yddH (Uncharacterized protein YddH), Escherichia coli

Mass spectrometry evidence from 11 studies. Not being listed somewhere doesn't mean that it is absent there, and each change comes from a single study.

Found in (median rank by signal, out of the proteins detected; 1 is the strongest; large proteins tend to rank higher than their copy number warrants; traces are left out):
cultured cells: no. 1100 of 2200 (8 studies, middle half 910 to 1300)
biofilm: no. 1300 of 2400 (1 study)
cultured cells (Escherichia coli with Escherichia phage hildybeyeler): no. 1500 of 2400 (1 study)

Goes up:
Escherichia coli K-12 MG1655 cultures | 5x rnpA49 amplification vs rnpA49 parent, both at 30 C | 1.5x (n=2)

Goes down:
Escherichia coli K-12 MG1655 cells grown in Gutnick minimal medium and nitrogen-starved for 24 h | hfq deletion vs wild type | 6.1x (n=3)